# Arabidopsis thaliana At5g44710 (Small ribosomal subunit protein mS33) [AT5G44710]

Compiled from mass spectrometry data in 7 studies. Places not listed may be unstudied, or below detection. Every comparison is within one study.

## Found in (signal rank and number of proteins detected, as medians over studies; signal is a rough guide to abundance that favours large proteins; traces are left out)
mature pollen  rank 1000 of 3700 (1 study)
embryo  rank 880 of 1900 (1 study)
whole plant  rank 3300 of 7700 (2 studies, 3000 to 3600)
seed  rank 4300 of 7800 (1 study)
seedling  rank 4000 of 6100 (1 study)

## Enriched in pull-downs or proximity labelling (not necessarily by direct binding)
anti-HA pull-downs from mitochondria purified from Arabidopsis thaliana | mtIF3-HA pull-down vs wild-type control pull-down | quantified only in mtIF3-HA (n=2)